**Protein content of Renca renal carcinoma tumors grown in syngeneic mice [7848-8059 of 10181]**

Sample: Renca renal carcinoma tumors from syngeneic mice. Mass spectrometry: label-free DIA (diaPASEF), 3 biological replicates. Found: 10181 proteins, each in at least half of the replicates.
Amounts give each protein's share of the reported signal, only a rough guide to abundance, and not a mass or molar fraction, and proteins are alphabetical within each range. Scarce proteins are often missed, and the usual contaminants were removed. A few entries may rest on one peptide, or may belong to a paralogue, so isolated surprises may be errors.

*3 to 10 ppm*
  ATP-binding cassette sub-family C member 9 (Abcc9)
  Monoacylglycerol lipase ABHD2 (Abhd2)
  ABI gene family member 3 (Abi3)
  Angiotensin-converting enzyme (Ace)
  Acyl-coenzyme A thioesterase 6 (Acot6)
  Disintegrin and metalloproteinase domain-containing protein 23 (Adam23)
  Disintegrin and metalloproteinase domain-containing protein 8 (Adam8)
  Beta-adducin (Add2)
  Zinc finger protein AEBP2 (Aebp2)
  Arf-GAP with GTPase, ANK repeat and PH domain-containing protein 2 (Agap2)
  Interferon-inducible protein AIM2 (Aim2)
  Adenylate kinase 4, mitochondrial (Ak4)
  Aldehyde dehydrogenase family 3 member B2 (Aldh3b2)
  Activating molecule in BECN1-regulated autophagy protein 1 (Ambra1)
  Ankyrin repeat domain-containing protein 27 (Ankrd27)
  Ankyrin repeat and SAM domain-containing protein 3 (Anks3)
  Amyloid beta precursor protein binding family B member 2 (Apbb2)
  Apolipoprotein C-II (Apoc2)
  Apoptosis-resistant E3 ubiquitin protein ligase 1 (Arel1)
  ADP-ribosylation factor-like protein 13B (Arl13b)
  ADP-ribosylation factor-like protein 2-binding protein (Arl2bp)
  Adipocyte-related X-chromosome expressed sequence 1 (Arxes1/Arxes2)
  Neutral ceramidase (Asah2)
  60 kDa lysophospholipase (Aspg)
  Isoaspartyl peptidase/L-asparaginase (Asrgl1)
  Beclin 1-associated autophagy-related key regulator (Atg14)
  BBSome complex member BBS5 (Bbs5)
  Beta,beta-carotene 15,15'-dioxygenase (Bco1)
  Bifunctional apoptosis regulator (Bfar)
  Complement C1q tumor necrosis factor-related protein 3 (C1qtnf3)
  Calmodulin-regulated spectrin-associated protein 2 (Camsap2)
  Centrosomal protein CCDC61 (Ccdc61)
  G1/S-specific cyclin-D1 (Ccnd1)
  Cdc42 effector protein 2 (Cdc42ep2)
  Cadherin-11 (Cdh11)
  Cyclin-dependent kinase 10 (Cdk10)
  Cyclin-dependent kinase 4 inhibitor B (Cdkn2b)
  Centromere protein U (Cenpu)
  Ceramide kinase (Cerk)
  Cytoskeleton-associated protein 2-like (Ckap2l)
  H(+)/Cl(-) exchange transporter 4 (Clcn4)
  Calmin (Clmn)
  CCR4-NOT transcription complex subunit 6 (Cnot6)
  Coordinator of PRMT5 and differentiation stimulator (Coprs)
  Cytokine receptor-like factor 2 (Crlf2)
  CREB-regulated transcription coactivator 3 (Crtc3)
  Cullin-7 (Cul7)
  C-X-C chemokine receptor type 4 (Cxcr4)
  Cytochrome P450 2S1 (Cyp2s1)
  Cytohesin-3 (Cyth3)
  Dual adapter for phosphotyrosine and 3-phosphotyrosine and 3-phosphoinositide (Dapp1)
  Neuronal migration protein doublecortin (Dcx)
  DENN domain-containing protein 4B (Dennd4b)
  2-oxoadipate dehydrogenase complex component E1 (Dhtkd1)
  DnaJ homolog subfamily C member 15 (Dnajc15)
  Desmoglein-2 (Dsg2)
  Ephrin-B1 (Efnb1)
  Enkurin domain-containing protein 1 (Enkd1)
  Ectonucleoside triphosphate diphosphohydrolase 2 (Entpd2)
  N-acetyltransferase ESCO1 (Esco1)
  Protein phosphatase EYA2 (Eya2)
  Uncharacterized protein FAM241A (Fam241a)
  FAST kinase domain-containing protein 1, mitochondrial (Fastkd1)
  F-box/LRR-repeat protein 17 (Fbxl17)
  FYVE, RhoGEF and PH domain-containing protein 4 (Fgd4)
  FIGNL1-interacting regulator of recombination and mitosis (Firrm)
  Forkhead box protein F1 (Foxf1)
  Protein FRA10AC1 homolog (Fra10ac1)
  Follistatin-related protein 3 (Fstl3)
  Glycerophosphoinositol inositolphosphodiesterase GDPD2 (Gdpd2)
  Germ cell-less protein-like 1 (Gmcl1)
  G patch domain-containing protein 4 (Gpatch4)
  G protein-coupled receptor kinase 5 (Grk5)
  General transcription factor IIH subunit 1 (Gtf2h1)
  H-2 class I histocompatibility antigen, Q7 alpha chain (H2-Q7)
  Protein-cysteine N-palmitoyltransferase HHAT (Hhat)
  BLOC-3 complex member HPS1 (Hps1)
  Estradiol 17-beta-dehydrogenase 2 (Hsd17b2)
  Alpha-L-iduronidase (Idua)
  Interferon-induced protein with tetratricopeptide repeats 2 (Ifit2)
  Interferon alpha/beta receptor 2 (Ifnar2)
  Intraflagellar transport protein 20 homolog (Ift20)
  Intraflagellar transport protein 80 homolog (Ift80)
  Ig heavy chain V region 3-6 (Ighv3-6)
  Inhibitor of nuclear factor kappa-B kinase subunit epsilon (Ikbke)
  Interleukin-1 beta (Il1b)
  Inhibitor of growth protein 2 (Ing2)
  Interferon regulatory factor 8 (Irf8)
  Integrin beta-4 (Itgb4)
  Katanin p60 ATPase-containing subunit A-like 1 (Katnal1)
  Lysine-specific demethylase 2B (Kdm2b)
  Lysine-specific demethylase 4B (Kdm4b)
  Kinesin-like protein KIFC3 (Kifc3)
  Outer kinetochore KNL1 complex subunit KNL1 (Knl1)
  Lethal(3)malignant brain tumor-like protein 2 (L3mbtl2)
  Leukocyte receptor cluster member 1 homolog (Leng1)
  Galectin-7 (Lgals7)
  LHFPL tetraspan subfamily member 6 protein (Lhfpl6)
  Octanoyl-[acyl-carrier-protein]:protein N-octanoyltransferase LIPT2, mitochondrial (Lipt2)
  Lipoprotein lipase (Lpl)
  Leucine-rich repeat-containing protein 1 (Lrrc1)
  U7 snRNA-associated Sm-like protein LSm10 (Lsm10)
  U7 snRNA-associated Sm-like protein LSm11 (Lsm11)
  Latent-transforming growth factor beta-binding protein 1 (Ltbp1)
  Glycoprotein endo-alpha-1,2-mannosidase (Manea)
  Amine oxidase [flavin-containing] B (Maob)
  Mitogen-activated protein kinase kinase kinase 1 (Map3k1)
  Microtubule-associated serine/threonine-protein kinase 3 (Mast3)
  Myc-associated zinc finger protein (Maz)
  Metallo-beta-lactamase domain-containing protein 1 (Mblac1)
  Microspherule protein 1 (Mcrs1)
  Midnolin (Midn)
  MIF4G domain-containing protein (Mif4gd)
  Protein AF-9 (Mllt3)
  Cobalamin trafficking protein CblD (Mmadhc)
  Stromelysin-2 (Mmp10)
  Transcription termination factor 2, mitochondrial (Mterf2)
  Methylenetetrahydrofolate reductase (NADPH) (Mthfr)
  Nuclear distribution protein nudE-like 1 (Ndel1)
  NADH dehydrogenase [ubiquinone] 1 alpha subcomplex assembly factor 8 (Ndufaf8)
  Nuclear envelope integral membrane protein 2 (Nemp2)
  NACHT, LRR and PYD domains-containing protein 3 (Nlrp3)
  Nuclear receptor subfamily 2 group C member 2 (Nr2c2)
  Nuclear receptor-binding protein 2 (Nrbp2)
  Protein FAN (Nsmaf)
  Oligophrenin-1 (Ophn1)
  Protein OSCP1 (Oscp1)
  Ig kappa chain V-III region PC 2880/PC 1229 (P01654)
  Ig alpha chain C region (P01878)
  P2Y purinoceptor 12 (P2ry12)
  P2Y purinoceptor 6 (P2ry6)
  E3 ubiquitin-protein ligase pellino homolog 1 (Peli1)
  Acyltransferase PGAP2 (Pgap2)
  Phosphorylase b kinase regulatory subunit alpha, skeletal muscle isoform (Phka1)
  E3 SUMO-protein ligase PIAS1 (Pias1)
  1-phosphatidylinositol 4,5-bisphosphate phosphodiesterase delta-1 (Plcd1)
  Pleckstrin homology domain-containing family O member 1 (Plekho1)
  DNA polymerase delta subunit 4 (Pold4)
  DNA-directed RNA polymerase III subunit RPC10 (Polr3k)
  Phosphatidylinositol 3,4,5-trisphosphate-dependent Rac exchanger 1 protein (Prex1)
  Serine protease 23 (Prss23)
  Tyrosine-protein phosphatase non-receptor type 4 (Ptpn4)
  Uncharacterized protein C19orf47 homolog (Q8R3Y5)
  Glutaminyl-peptide cyclotransferase (Qpct)
  Ras-related protein Rab-40C (Rab40c)
  Cell cycle checkpoint protein RAD17 (Rad17)
  DNA repair protein RAD51 homolog 1 (Rad51)
  Ral GTPase-activating protein subunit alpha-2 (Ralgapa2)
  Retinoic acid receptor alpha (Rara)
  Calcipressin-3 (Rcan3)
  RCC1 and BTB domain-containing protein 2 (Rcbtb2)
  DNA-binding protein REPIN1 (Repin1)
  DNA-binding protein Rfx5 (Rfx5)
  Regulator of G-protein signaling 3 (Rgs3)
  Rho-related GTP-binding protein RhoU (Rhou)
  E3 ubiquitin-protein ligase RNF139 (Rnf139)
  RUN and FYVE domain-containing protein 4 (Rufy4)
  Runt-related transcription factor 3 (Runx3)
  AP-4 complex accessory subunit RUSC2 (Rusc2)
  SAM and SH3 domain-containing protein 1 (Sash1)
  Vesicle-trafficking protein SEC22a (Sec22a)
  Sestrin-2 (Sesn2)
  SH3 domain-binding protein 5 (Sh3bp5)
  Sedoheptulokinase (Shpk)
  E3 ubiquitin-protein ligase SHPRH (Shprh)
  Signal-induced proliferation-associated 1-like protein 3 (Sipa1l3)
  Apoptosis regulatory protein Siva (Siva1)
  Ski oncogene (Ski)
  Solute carrier family 25 member 32 (Slc25a32)
  Sodium-independent sulfate anion transporter (Slc26a11)
  Sodium bicarbonate cotransporter 3 (Slc4a7)
  Cationic amino acid transporter 2 (Slc7a2)
  Sorting nexin-10 (Snx10)
  Sortilin-related receptor (Sorl1)
  Transcription factor Sp4 (Sp4)
  Sarcalumenin (Srl)
  StAR-related lipid transfer protein 8 (Stard8)
  Sulfotransferase 2B1 (Sult2b1)
  Sushi, von Willebrand factor type A, EGF and pentraxin domain-containing protein 1 (Svep1)
  Transcription initiation factor TFIID subunit 3 (Taf3)
  TBC1 domain family member 24 (Tbc1d24)
  Protein broad-minded (Tbc1d32)
  TATA-box-binding protein (Tbp)
  Transcription elongation factor A N-terminal and central domain-containing protein 2 (Tceanc2)
  Transcriptional enhancer factor TEF-1 (Tead1)
  Tyrosine-protein kinase Tec (Tec)
  Acyl-coenzyme A thioesterase THEM4 (Them4)
  TRAF-interacting protein with FHA domain-containing protein A (Tifa)
  Toll-like receptor 4 (Tlr4)
  Transmembrane protein 120B (Tmem120b)
  Transmembrane protein 138 (Tmem138)
  Trinucleotide repeat-containing gene 6A protein (Tnrc6a)
  TOG array regulator of axonemal microtubules protein 1 (Togaram1)
  tRNA (cytosine(38)-C(5))-methyltransferase (Trdmt1)
  E3 ubiquitin-protein ligase Trim36 (Trim36)
  E3 ubiquitin-protein ligase TRIM41 (Trim41)
  E3 ubiquitin-protein ligase TRIM68 (Trim68)
  Tetratricopeptide repeat protein 12 (Ttc12)
  Tubulin gamma-2 chain (Tubg2)
  Twist-related protein 2 (Twist2)
  Ubiquitin-protein ligase E3B (Ube3b)
  Ubiquitin carboxyl-terminal hydrolase 20 (Usp20)
  WD repeat-containing protein 19 (Wdr19)
  Transcriptional coactivator YAP1 (Yap1)
  Zinc finger C2HC domain-containing protein 1A (Zc2hc1a)
  rRNA N(6)-adenosine-methyltransferase ZCCHC4 (Zcchc4)
  Zinc finger CCHC domain-containing protein 7 (Zcchc7)
  Zinc finger CCHC-type and RNA-binding motif-containing protein 1 (Zcrb1)
  AN1-type zinc finger protein 3 (Zfand3)
  Zinc finger homeobox protein 3 (Zfhx3)
  Zinc finger CCCH-type with G patch domain-containing protein (Zgpat)
  U2 small nuclear ribonucleoprotein auxiliary factor 35 kDa subunit-related protein 2-like (Zrsr2-ps1)